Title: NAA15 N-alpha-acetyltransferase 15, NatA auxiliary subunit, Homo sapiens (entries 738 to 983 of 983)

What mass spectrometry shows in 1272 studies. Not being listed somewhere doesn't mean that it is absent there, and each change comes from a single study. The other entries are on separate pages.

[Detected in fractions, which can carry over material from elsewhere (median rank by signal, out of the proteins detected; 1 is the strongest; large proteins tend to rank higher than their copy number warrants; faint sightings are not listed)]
- MDA-MB-231 cells, sheddome supernatant | rank 160 of 2100 (1 study)
- HEK293T cells, microsomes | rank 290 of 6400 (1 study)
- HEK293 cells, cytosol | rank 230 of 3500 (1 study)
- T128 cells, cell surface | rank 240 of 2800 (1 study)
- HEK293 cells, soluble fraction | rank 310 of 4300 (1 study)
- MT-2 cells, culture medium (Homo sapiens with human T-lymphotropic virus 1) | rank 140 of 830 (1 study)
- HEK293T cells, FUS droplets | rank 250 of 2400 (1 study)
- HEK293T cells, gel filtration complex fractions | rank 200 of 1500 (1 study)
- KU812 cells, RNA-binding proteome | rank 200 of 1400 (1 study)
- HT-1197 cells, amyloid fraction | rank 220 of 1500 (1 study)
- pancreatic cancer cell lines, culture medium | rank 360 of 4100 (1 study)
- K562 cells, extracellular vesicles | rank 240 of 1700 (2 studies, 220 to 270)
- fibroblasts, organelles (Homo sapiens with Murine respirovirus) | rank 490 of 6700 (1 study)
- LAPC-4 cells, extracellular vesicles | rank 450 of 5600 (1 study)
- HEK293F cells, cytoplasm | rank 460 of 5700 (1 study)
- lung cancer cell lines, culture medium | rank 410 of 4100 (1 study)
- KM12L4a cells, culture medium | rank 350 of 2700 (1 study)
- MHCC97L cells, extracellular vesicles | rank 260 of 1500 (1 study)
- iPSC-derived cortical neurons, insoluble fraction | rank 390 of 3200 (1 study)
- fibroblasts, organelles | rank 560 of 6700 (1 study)
- HCT116 cells, cytoplasm | rank 380 of 3000 (2 studies, 170 to 590)
- primary NK cells, extracellular vesicles | rank 300 of 1700 (1 study)
- HEK293 cells, culture medium | rank 370 of 2500 (1 study)
- colorectal cancer cell lines, culture medium | rank 480 of 4100 (1 study)
- MDA-MB-231 cells, culture medium | rank 420 of 3000 (1 study)
- MHCCLM3 cells, extracellular vesicles | rank 300 of 1500 (1 study)
- cancer-associated fibroblasts, culture medium | rank 510 of 4100 (1 study)
- C-33 A cells, cytoplasm | rank 380 of 2300 (1 study)
- MOLM-14 cells, extracellular vesicles | rank 440 of 2800 (1 study)
- Jurkat cells, extracellular vesicles | rank 470 of 3100 (2 studies, 300 to 640)
- RKO cells, culture medium | rank 430 of 2200 (1 study)
- U937 cells, culture medium | rank 430 of 2100 (1 study)
- HBEC34-KT cells, culture medium | rank 680 of 5000 (1 study)
- BV-173 cells, cell surface | rank 480 of 2500 (1 study)
- DiFi cells, extracellular nanoparticles | rank 350 of 1300 (1 study)
- SUIT-2 cells, culture medium | rank 430 of 1900 (1 study)
- virions (Zaire ebolavirus with Homo sapiens) | rank 580 of 3300 (1 study)
- MCF-12F cells, mitochondria | rank 470 of 2100 (1 study)
- BLaER1 cells, chromatin | rank 720 of 4800 (1 study)
- K562 cells, lysosomal insoluble fraction | rank 630 of 3600 (1 study)
- MIA PaCa-2 cells, soluble fraction | rank 470 of 2000 (1 study)
- MCF-7 cells, extracellular vesicles | rank 510 of 2300 (2 studies, 500 to 530)
- HF-TERT fibroblasts, cell surface (Homo sapiens with human cytomegalovirus) | rank 440 of 1700 (1 study)
- HEK293F cells, cytosol | rank 580 of 2900 (1 study)
- MEG-01 cells, secretome | rank 540 of 2300 (1 study)
- HPDE cells, culture medium | rank 500 of 2000 (1 study)
- NCI-H358 cells in decellularized lung scaffold, extracellular matrix extract (Homo sapiens with Rattus norvegicus) | rank 610 of 3000 (1 study)
- HEK293 cells, Sarkosyl-soluble fraction | rank 650 of 3300 (1 study)
- MM.1S cells, cell surface | rank 620 of 2900 (1 study)
- HCT116 cells, nucleus | rank 700 of 3500 (3 studies, 530 to 1300)
- MIHA cells, extracellular vesicles | rank 500 of 1800 (1 study)
- LNCaP cells, extracellular vesicles | rank 740 of 3800 (1 study)
- naive pluripotent stem cells, chromatin | rank 930 of 5600 (1 study)
- HUVEC, culture medium | rank 700 of 3100 (1 study)
- Huh7 cells, nucleus | rank 820 of 4200 (1 study)
- AMO-1 cells, cell surface | rank 740 of 3300 (1 study)
- HEK293T cells, extracellular vesicles | rank 600 of 2100 (3 studies, 570 to 610)
- MIA PaCa-2 cells, culture medium | rank 660 of 2600 (2 studies, 560 to 760)
- IMR-90 cells, insoluble fraction | rank 1100 of 7300 (1 study)
- fibroblasts, nucleus (Homo sapiens with Murine respirovirus) | rank 1100 of 6600 (1 study)
- KG-1a cells, SMA-resistant membranes | rank 690 of 2700 (1 study)
- fibroblasts, nucleus | rank 1100 of 6600 (1 study)
- MDA-MB-231 cells, cytosol | rank 870 of 4200 (1 study)
- engineered vascular tissue, ECM-enriched extract (guanidine) | rank 1200 of 7800 (1 study)
- brain microvascular endothelial cells, extracellular vesicles | rank 730 of 2900 (1 study)
- apoptotic bodies, extracellular vesicles | rank 650 of 2200 (1 study)
- LS1034 cells, culture medium | rank 1100 of 5700 (1 study)
- bronchial epithelial cells, mucus | rank 910 of 4000 (1 study)
- MDS-L cells, nucleus | rank 720 of 2400 (1 study)
- metastatic melanoma tissue, extracellular vesicles | rank 1200 of 6000 (1 study)
- engineered vascular tissue, soluble extract | rank 1300 of 8100 (1 study)
- BEAS-2B cells, nucleus | rank 920 of 3600 (1 study)
- 16HBE14o- cells, microvesicles | rank 940 of 3800 (1 study)
- nasal epithelial cells, mucus | rank 980 of 4000 (1 study)
- PC-3 cells, membranes | rank 1100 of 4600 (1 study)
- BEAS-2B cells, cytoplasm | rank 1000 of 3800 (1 study)
- PC-3 cells, extracellular vesicles | rank 1000 of 3600 (1 study)
- IMR-90 cells, soluble fraction | rank 1400 of 7100 (1 study)
- SW480 cells, culture medium | rank 1200 of 5100 (1 study)
- cerebral cortex, synaptoneurosomes | rank 1400 of 5400 (1 study)
- spinal cord, synaptoneurosomes | rank 1500 of 5500 (1 study)
- foreskin fibroblasts, cytoplasm | rank 1600 of 5900 (1 study)

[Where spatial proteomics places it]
- cytosol | NCI-H1975 cells, HFFF2 cells, HEK293 cells, iNeurons, HaCaT cells, iPSC-CMs
- dense cytosol | MRC-5 cells, fibroblasts

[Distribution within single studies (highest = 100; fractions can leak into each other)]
- HCC1937 cells 100, BT-549 cells 79, HCC1954 cells 74, HCC1187 cells 69, down to HCC70 cells 52
- induced pluripotent stem cells 100, neural progenitor cells 35, cortical neurons 29
- liver sinusoidal endothelial cells 100, hepatic stellate cells 59, Kupffer cells 24, hepatocytes 7
- SK-BR-3 cells membranes 100, PNT2 cells membranes 82
- MKN cells 100, NUGC cells 35, HFE cells 33
- HCT116 cells 100, HEK293T cells 95, RPE1 cells 68, U2OS cells 52
- HLF cells 100, HLE cells 92, PLC/PRF/5 cells 67, SNU-182 cells 65, down to SNU-387 cells 25
- Jurkat cells 100, K562 cells 98, SK-MEL-2 cells 87, SK-MEL-147 cells 79, down to NCI-H2030 cells 42
- SW1990 cells 100, MIA PaCa-2 cells 80, HPAC cells 71, PANC-1 cells 65, down to AsPC-1 cells 48
- HLF cells 100, HLE cells 92, PH5CM-LTb1 cells 79, PH5CH-LTm cells 71, down to SNU-387 cells 25
- PANC-1 cells 100, PANC-1 and stellate cell co-culture 98, pancreatic stellate cells 17
- NIH:OVCAR-3 cells 100, ES-2 cells 80, A2780 cells 68, JHOC-5 cells 66, down to IGROV1 cells 25
- fractions of neural stem cells: whole 100, cytosol 98, nucleus 49
- fractions of HEK293T cells: whole 100, microsomes 61, REEP5-positive ER membrane vesicles 36
- fractions of MDA-MB-231 cells: small extracellular vesicles 100, blebbisomes 68, motile vesicles 55, large extracellular vesicles 29

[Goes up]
- actinomycin D + nutlin-3a vs untreated — human A549 lung carcinoma cells (lysate) — 2.5-fold (n=3)
- EBV infection (2 days) vs uninfected — primary B cells isolated from human peripheral blood and cultured — 1.5-fold (n=3)
- EBV infection (4 days) vs uninfected — primary B cells isolated from human peripheral blood and cultured — 1.7-fold (n=3)
- EBV infection (7 days) vs uninfected — primary B cells isolated from human peripheral blood and cultured — 1.5-fold (n=3)
- ERRα shRNA knockdown vs control shRNA — human Caki-1 clear cell renal carcinoma cells — 1.8-fold (n=3)
- SARS-CoV-2 infection (24 h) vs mock — human Calu-3 cells — 1.5-fold (n=3)
- primary colorectal cancer tumour vs normal colon tissue — formalin-fixed paraffin-embedded tissue from colorectal cancer patients — 1.5-fold (n=16)
- colorectal adenocarcinoma vs matched benign colonic mucosa — colorectal adenocarcinoma tissue of colorectal cancer patients vs colonic mucosa of colorectal cancer patients — 2.1-fold (n=15)
- Barrett's esophagus vs normal esophagus — esophageal biopsies from humans — 2.2-fold (n=5)
- miR-34a vs negative control siRNA — human HEK293T cells — 1.4-fold (n=5)
- abasic-modified miR-34a vs negative control siRNA — human HEK293T cells — 1.7-fold (n=5)
- MG132 vs DMSO in cysteine-free medium — human HEK293T cells — 1.8-fold (n=4)
- HNF4A DNA-binding domain deletion vs wild type, at day 16 — immature hepatocytes (day 16 of differentiation) derived from human embryonic stem cells — 1.9-fold (n=4)
- iPSC 201B7 vs parental dermal fibroblasts — human induced pluripotent stem cells 201B7 vs human dermal fibroblasts HDF1388 in culture — 2.1-fold (n=3)
- JC polyomavirus infection (day 21) vs mock infection — small extracellular vesicles from the supernatant of human iPSC-derived astrocytes — 1.7-fold (n=4)
- JC polyomavirus infection (day 28) vs mock infection — small extracellular vesicles from the supernatant of human iPSC-derived astrocytes — 1.8-fold (n=4)
- passage 0 vs day 17 of differentiation — human induced pluripotent stem cells differentiated into keratinocytes in culture — 1.5-fold (n=5)
- chronic BRAF-inhibitor resistant vs parental, both DMSO-treated — human K029A melanoma cells — 1.8-fold (n=3)
- PUM2 siRNA vs non-targeting siRNA — human KGN granulosa tumor cells — 1.7-fold (n=3)
- hepatocellular carcinoma tumor vs matched adjacent non-tumor tissue — liver tissue of hepatocellular carcinoma patients — 1.5-fold (n=8)
- Plasmax vs DMEM culture medium — human MDA-MB-231BR breast cancer cells — quantified only in Plasmax (n=3)
- radioresistant OE33R vs parental radiosensitive OE33P — human OE33 oesophageal adenocarcinoma cells — 1.6-fold (n=4)
- 12 h after enzymatic dissociation vs undissociated monolayer — human induced pluripotent stem cell-derived retinal pigment epithelium monolayers — 1.3-fold (n=3)
- 48 h after enzymatic dissociation vs undissociated monolayer — human induced pluripotent stem cell-derived retinal pigment epithelium monolayers — 1.6-fold (n=3)
- chronic vs acute stimulation at day 8 — in vitro stimulated primary human T cells — 1.5-fold (n=3)

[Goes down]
- 6 Gy irradiation (48 h) vs untreated, in PBRM1 knockout cells — human 1BR3-hTERT immortalized fibroblasts — 1.3-fold (n=2)
- day 25 vs day 0 of differentiation — human cerebral organoids derived from stem cells — 1.4-fold (n=4)
- doxycycline-induced EWSR1-ERG knockdown vs untreated — human CHLA-25 Ewing sarcoma cells with doxycycline-inducible EWSR1-ERG shRNA — 1.5-fold (n=3)
- cortical organoids (IDMA medium) vs undifferentiated iPSCs — 10-week cortical organoids differentiated from human induced pluripotent stem cells vs human induced pluripotent stem cells (UCLiOO017-A-1 line) — 1.7-fold (n=3)
- cortical organoids (BrainPhys medium) vs undifferentiated iPSCs — 10-week cortical organoids differentiated from human induced pluripotent stem cells vs human induced pluripotent stem cells (UCLiOO017-A-1 line) — 1.8-fold (n=3)
- STM METTL3 inhibitor vs DMSO — cultured human cells — 1.4-fold (n=4)
- 30 days of differentiation vs undifferentiated stem cells — human neocortex-derived neuroepithelial stem cell cultures — 2-fold (n=3)
- 60 days of differentiation vs undifferentiated stem cells — human neocortex-derived neuroepithelial stem cell cultures — 2.3-fold (n=3)
- 90 days of differentiation vs undifferentiated stem cells — human neocortex-derived neuroepithelial stem cell cultures — 2.2-fold (n=3)
- 120 days of differentiation vs undifferentiated stem cells — human neocortex-derived neuroepithelial stem cell cultures — 2.4-fold (n=2)
- embryoid bodies vs iPSCs — embryoid bodies differentiated from human hi12 iPSCs vs human hi12 induced pluripotent stem cells — 1.3-fold (n=3)
- embryoid body differentiation vs undifferentiated stem cells — embryoid bodies differentiated from human H9 embryonic stem cells vs human H9 embryonic stem cells — 1.3-fold (n=3)
- embryoid body differentiation vs undifferentiated stem cells — embryoid bodies differentiated from human HS980 embryonic stem cells vs human HS980 embryonic stem cells — 1.5-fold (n=3)
- doxycycline-induced EWSR1-ERG knockdown vs untreated — human EW-3 Ewing sarcoma cells with doxycycline-inducible EWSR1-ERG shRNA — 1.7-fold (n=3)
- gefitinib-resistant HCC827/GR vs parental HCC827 — human HCC827 lung adenocarcinoma cells — 1.8-fold (n=3)
- MRPS27 knockout vs wild type — human HEK293 cells — 3-fold (n=4)
- MRPS31 knockout vs wild type — human HEK293 cells — 2.6-fold (n=4)
- chronic heat stress 39 °C for 4 days vs 37 °C, wild type — human HEK293T cells — 1.5-fold (n=3)
- day 11 vs day 7 of culture — human hematopoietic stem cells cultured ex vivo — 1.6-fold (n=4)
- day 12 of hepatogenic differentiation vs day 0 undifferentiated — human induced pluripotent stem cells undergoing hepatogenic differentiation — 3.6-fold (n=4)
- day 20 of HC3X differentiation vs day 0 undifferentiated — human induced pluripotent stem cells undergoing hepatogenic differentiation — 11-fold (n=4)
- MG132 (from 2 h after infection) vs no MG132, in vaccinia virus infection at 12 h — human HFFF-TERT fibroblasts — 1.3-fold (n=3)
- ATRA (10 µM, 72 h) vs no ATRA, wild type — human HL-60 cells — 2.1-fold (n=2)
- Torin2 (24 h) vs DMSO — human HMC3 microglial cells — 1.8-fold (n=3)
- day 7 vs day 0 of differentiation — human imBMEP-A immortalized bone marrow erythroid progenitor cells — 1.6-fold (n=8)
- induced hepatocytes vs iPSCs, both control — induced hepatocytes differentiated from human iPSCs in culture vs human induced pluripotent stem cells — 2.9-fold (n=5)
- Ngn2-induced neurons (18 days) vs hiPSCs — human hiPSC-derived Ngn2-induced neurons vs human hiPSCs — 2.3-fold (n=2)
- differentiation time point 10 vs time point 1 — human iPSC-derived NGN2-induced glutamatergic neurons — 2.1-fold (n=2)
- day 2 vs day 0 of neuronal differentiation — H9 human embryonic stem cells differentiating into induced neurons by NGN2 induction — 1.4-fold (n=2)
- day 4 vs day 0 of neuronal differentiation — H9 human embryonic stem cells differentiating into induced neurons by NGN2 induction — 1.6-fold (n=2)
- day 6 vs day 0 of neuronal differentiation — H9 human embryonic stem cells differentiating into induced neurons by NGN2 induction — 1.9-fold (n=2)
- day 8 vs day 0 of neuronal differentiation — H9 human embryonic stem cells differentiating into induced neurons by NGN2 induction — 2-fold (n=2); this study has 2 more such comparisons
- 9 days of differentiation vs undifferentiated iPSCs — human iPSC-derived NGN2-induced glial-free excitatory neurons (igNeurons) differentiated from iPSCs — 2.6-fold (n=3)
- day 40 neurons vs undifferentiated iPSCs — human iPSC-derived NGN2-induced glial-free excitatory neurons (igNeurons) differentiated from iPSCs — 3-fold (n=3)
- day 7 of neuronal induction vs undifferentiated iPSCs — human iPSC-derived cells carrying doxycycline-inducible NGN2, cultured feeder-free — 2-fold (n=3)
- day 14 of neuronal induction vs undifferentiated iPSCs — human iPSC-derived cells carrying doxycycline-inducible NGN2, cultured feeder-free — 2-fold (n=3)
- day 17 of differentiation vs day 0 — human induced pluripotent stem cells differentiated into keratinocytes in culture — 1.8-fold (n=5)
- day 7 of neuronal differentiation vs undifferentiated iPSCs — human KOLF2.1J iPSCs differentiated into neurons in culture — 2.7-fold (n=5)
- day 10 of neuronal differentiation vs undifferentiated iPSCs — human KOLF2.1J iPSCs differentiated into neurons in culture — 2.2-fold (n=5)
- day 14 of neuronal differentiation vs undifferentiated iPSCs — human KOLF2.1J iPSCs differentiated into neurons in culture — 2-fold (n=5)
- day 21 of neuronal differentiation vs undifferentiated iPSCs — human KOLF2.1J iPSCs differentiated into neurons in culture — 2.3-fold (n=5)
- day 28 of neuronal differentiation vs undifferentiated iPSCs — human KOLF2.1J iPSCs differentiated into neurons in culture — 2.3-fold (n=5)
- day 5 vs day 0 of doxycycline-induced NGN3 differentiation — human NGN3-inducible iPSC-derived neurons (NGN3m line) differentiated in culture — 2.9-fold (n=3)
- day 5 vs day 3 of doxycycline-induced NGN3 differentiation — human NGN3-inducible iPSC-derived neurons (NGN3m line) differentiated in culture — 2.6-fold (n=3)
- day 7 of differentiation vs day 0 iPSCs — human Ff-I01 iPSCs differentiated into hepatocyte-like cells in 2D culture — 2.3-fold (n=3)
- day 9 of differentiation vs day 0 iPSCs — human Ff-I01 iPSCs differentiated into hepatocyte-like cells in 2D culture — 2.3-fold (n=3)
- day 11 of differentiation vs day 0 iPSCs — human Ff-I01 iPSCs differentiated into hepatocyte-like cells in 2D culture — 2.5-fold (n=3)
- day 13 of differentiation vs day 0 iPSCs — human Ff-I01 iPSCs differentiated into hepatocyte-like cells in 2D culture — 3.6-fold (n=3); this study has 2 more such comparisons
- apical-out suspension culture vs Matrigel culture, both in differentiation medium for 6 days — human jejunal enteroids derived from adult stem cells — 2.3-fold (n=4)
- LNCaP prostate cancer cells vs benign RWPE-1 cells, both in MEM — human LNCaP prostate cancer cells vs human RWPE-1 benign prostate epithelial cells — 1.7-fold (n=3)
- day 15 of differentiation vs day 0, wild type — human LUHMES cells differentiated towards neurons in culture — 2.3-fold (n=3)
- co-culture with neural progenitor cells vs spheroids alone — human MCF-7 breast cancer cells FACS-sorted from 3D spheroids — 1.6-fold (n=4)
- long-term estrogen-deprived (LTED) cells in their own estrogen-free medium vs parental cells in normal medium — human MCF7 breast cancer cells — 1.5-fold (n=3)
- long-term estrogen deprivation vs parental regular medium — human MCF7 breast cancer cells — 1.6-fold (n=3)
- palbociclib (7 days) vs DMSO, in serum-containing medium — human MDA-MB-231 breast cancer cells — 1.5-fold (n=2)
- palbociclib (7 days) vs DMSO, serum-free medium for the last 24 h — human MDA-MB-231 breast cancer cells — 1.3-fold (n=3)
- differentiation time point 10 vs time point 1 — human iPSC-derived patterned motor neurons — 2.3-fold (n=2)
- neural progenitor cells vs pluripotent stem cells — neural progenitor cells differentiated from human induced pluripotent stem cells vs human induced pluripotent stem cells — 2.9-fold (n=6)
- MEK inhibitor (72 h) vs DMSO — human high-grade serous ovarian cancer cells — 1.7-fold (n=3)
- 500 nM brequinar (7 days) vs DMSO — human PaTu-8902 pancreatic cancer cells — 2-fold (n=3)
- 5 uM brequinar (7 days) vs DMSO — human PaTu-8902 pancreatic cancer cells — 2-fold (n=3)
- PC3 prostate cancer cells vs benign RWPE-1 cells, both in MEM — human PC3 prostate cancer cells vs human RWPE-1 benign prostate epithelial cells — 1.6-fold (n=3)
- day 3 vs day 0 of neuronal induction, 2D culture — human ReNcell neural stem cells differentiated into neurons — 1.3-fold (n=2)
- day 8 vs day 0 of neuronal induction, 2D culture — human ReNcell neural stem cells differentiated into neurons — 1.5-fold (n=2)
- day 18 vs day 0 of neuronal induction, 2D culture — human ReNcell neural stem cells differentiated into neurons — 1.5-fold (n=2)
- retinoic acid (7 days) vs vehicle — human SH-SY5Y neuroblastoma cells — 1.7-fold (n=3)
- differentiated vs undifferentiated, wild type — human SH-SY5Y neuroblastoma cells — 1.6-fold (n=3)
- FB23-2 (8 µM, 24 h) vs DMSO — patient-derived SU-DIPGXIII diffuse midline glioma cells — 1.6-fold (n=3)
- SW620 vs SW480 cells — human SW620 colorectal adenocarcinoma cells vs human SW480 colorectal adenocarcinoma cells — 1.5-fold (n=3)
- PMA-differentiated M0 macrophages vs undifferentiated THP-1 monocytes — PMA-differentiated human THP-1 macrophages vs human THP-1 cells — 1.7-fold (n=3)
- TA shRNA knockdown vs wild type (10 days) — human WaGa Merkel cell carcinoma cells — 1.6-fold (n=3)

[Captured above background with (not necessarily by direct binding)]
- anti-Protrudin immunoprecipitation vs no-antibody control — immunoprecipitates from DSP-crosslinked human HCT116 cells — 3.2-fold (n=3)
- Kir2.1 Δ314-315 mutant BioID vs transmembrane control BioID — BirA*-FLAG bait BioID streptavidin pull-downs from human Flp-In T-REx 293 cells — 3.6-fold (n=3)
- APEX2-CFTR WT pull-down vs non-transfected cells — streptavidin pull-downs of biotinylated proteins from human HEK293 cells — 5.2-fold (n=3)
- APEX2-ULK1 vs APEX2 alone, both with non-targeting siRNA — APEX2 proximity-labelling streptavidin pull-downs from human HEK293 Flp-In T-REx cells — 3.3-fold (n=3)
- AMP-Rlig1 pull-down vs bead control, unstressed cells — pull-downs with recombinant AMP-Rlig1 from lysates of human HEK293 Rlig1-knockout cells vs pull-downs with beads alone from lysates of human HEK293 Rlig1-knockout cells — 18-fold (n=3)
- HA-CCDC127 pull-down vs mock, both in FAM136A knockout cells — anti-HA immunoprecipitates from human HEK293 Flp-In T-REx FAM136A knockout cells grown on glucose — quantified only in HA-CCDC127 (n=4)
- anti-CCT3 IP vs mock IgG IP, cytoplasmic fraction — pull-downs from the cytoplasmic fraction of DSP-crosslinked human HEK293-F cells — quantified only in cytoplasm CCT3 (n=4)
- anti-FLAG pull-down of cytoplasmic (NES) 3xFLAG-RIPK2 vs IgG control pull-down — immunoprecipitates from RIPK2-knockout human HEK293T cells transfected with RIPK2 constructs — 3.9-fold (n=4)
- APEX2-SEC12 vs APEX2 alone, in parental cells — human 293T cells expressing APEX2 alone or APEX2-tagged ER exit site components — quantified only in PAR SEC12 (n=4)
- APEX2-SEC13 vs APEX2 alone, in parental cells — human 293T cells expressing APEX2 alone or APEX2-tagged ER exit site components — quantified only in PAR SEC13 (n=4)
- APEX2-SEC23B vs APEX2 alone, in parental cells — human 293T cells expressing APEX2 alone or APEX2-tagged ER exit site components — quantified only in PAR SEC23B (n=4)
- APEX2-SEC24A vs APEX2 alone, in parental cells — human 293T cells expressing APEX2 alone or APEX2-tagged ER exit site components — quantified only in PAR SEC24A (n=4)
- FAM134C homodimer pull-down vs Venus fragments alone — anti-GFP pull-downs from human HEK293T cells transiently expressing split-Venus fragments — 4.1-fold (n=3)
- SFB-FAM134B pull-down vs SFB-empty pull-down, both with non-targeting siRNA — pull-downs of SFB-tagged proteins from human HEK293T cells — 2.6-fold (n=3)
- AIFM1-HA pull-down vs mock — anti-HA pull-downs from human HEK293T AIFM1 knockout cells — quantified only in AIFM1-HA (n=4)
- RPL19-9xFLAG pull-down vs parental HEK293T pull-down — anti-FLAG pull-downs from human HEK293T cells — quantified only in RPL19 bait (n=4)
- EV RNA-tagged pull-down vs control, 3 h co-incubation — RNA-binding protein pull-downs from human Jurkat T cells co-incubated with EVs from RBE cells — 5.9-fold (n=3)
- EV RNA-tagged pull-down vs control, 5 h co-incubation — RNA-binding protein pull-downs from human Jurkat T cells co-incubated with EVs from RBE cells — 4.3-fold (n=3)
- surface biotinylation pull-down vs non-biotinylated control — KMT2A-rearranged B-cell precursor acute lymphoblastic leukemia patient-derived xenograft cells isolated from spleens of NSG mice — 5.1-fold (n=11)
- APEX2-ULK1 wild type vs APEX2 alone, both tethered to mitochondria — APEX2 proximity-labelling streptavidin pull-downs from human U2OS Flp-In T-REx cells expressing mitochondria-anchored FRB-FIS1 — 3.4-fold (n=3)

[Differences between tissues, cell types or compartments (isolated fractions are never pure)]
- embryonal carcinoma cells vs foreskin fibroblasts — Homo sapiens — 1.5-fold higher (n=3)
- membrane/organelle fraction vs cytosol, resting cells — Homo sapiens CD4+ T cells — 5.1-fold lower (n=3)
- isolated cerebral vessels vs bulk cortical tissue — cortical brain tissue of healthy adult humans — 2.7-fold lower (n=4)
- nucleus vs cytoplasm in mock-infected cells — Homo sapiens cultured cells — 3-fold lower (n=4)
- supermeres vs extracellular vesicle pellet, 2D culture — conditioned medium of human DiFi colorectal cancer cells — 7.2-fold lower (n=3)
- supermeres vs extracellular vesicle pellet, 3D culture — conditioned medium of human DiFi colorectal cancer cells — quantified only in EV pellet 3D (n=3)
- fibroblasts vs embryonic stem cells — Homo sapiens — 1.9-fold lower (n=3)
- foreskin fibroblasts vs HS980 embryonic stem cells — Homo sapiens — 1.4-fold lower (n=3)
- nuclear fraction vs cytoplasmic fraction — Homo sapiens HEK293F cells — 11-fold lower (n=4)
- microsomes vs cell lysate — human HEK293T cells expressing cleavable epitope-tagged REEP5 — 1.6-fold lower (n=3)
- microsomes vs cell lysate — human HEK293T cells expressing cleavable epitope-tagged SEC61b — 1.6-fold lower (n=3)
- hepatic stellate cells vs hepatocytes — Homo sapiens — 8.4-fold higher (n=3)
- HepG2 cells vs PH5CH hepatocytes — Homo sapiens — 1.7-fold lower (n=3)
- Huh-7 Lunet hepatoma cells vs HEK293 cells — Homo sapiens — 2.1-fold lower (n=4)
- KURAMOCHI vs NIHOVCAR3 cells — Homo sapiens — 1.9-fold lower (n=6)
- liver sinusoidal endothelial cells vs hepatocytes — Homo sapiens — 13-fold higher (n=3)
- low-density vs normal-density neutrophils, both from G-CSF-treated donors — Homo sapiens — 2.4-fold higher (n=6)
- MCF-7 vs HEK293 cells — Homo sapiens — 1.6-fold lower (n=3)
- MoVes vs small EVs — extracellular vesicles from human MDA-MB-231 breast cancer cells — 1.7-fold lower (n=3)
- nucleus vs whole cell input — human neural stem cells — 1.9-fold lower (n=4)
- nucleus vs cytosol — human neural stem cells — 2-fold lower (n=4)
- PC3 vs 22RV1 cells, both vehicle controls in full medium — Homo sapiens — 1.7-fold higher (n=2)
- RKO cells vs iPSCs — Homo sapiens — 1.7-fold higher (n=3)
- small membrane-bound remnants vs cell lysate — human SW480 colorectal cancer cells — 2.3-fold higher (n=3)

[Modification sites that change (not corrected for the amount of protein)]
- K24 acetylation (Q9BXJ9): HDAC3 knockout with catalytically inactive HDAC3 vs wild type — human HAP1 cells — 1.5-fold lower (n=3)
- S588 phosphorylation (Q9BXJ9): SARS-CoV-2 infection (24 h) vs mock — human A549-ACE2 cells — 1.8-fold higher (n=3)
- S588 phosphorylation (Q9BXJ9): 8 days vs 0 min of differentiation — human pluripotent stem cells differentiating into cerebral organoids — 1.4-fold lower (n=4)
- S855 phosphorylation (Q9BXJ9): cisplatin for 24 h vs untreated, V5 control cells — human OVCAR5 ovarian cancer cells — 2.5-fold higher (n=4)
- S855 phosphorylation (Q9BXJ9): cisplatin for 24 h vs untreated, V5-CT45 cells — human OVCAR5 ovarian cancer cells — 2.9-fold higher (n=4)
- S855 phosphorylation (Q9BXJ9): MRTX1257 (72 h) vs DMSO — human SW837 colorectal cancer cells — 1.4-fold lower (n=4)
- S856 phosphorylation (Q9BXJ9): cisplatin for 24 h vs untreated, V5-CT45 cells — human OVCAR5 ovarian cancer cells — 2.9-fold higher (n=4)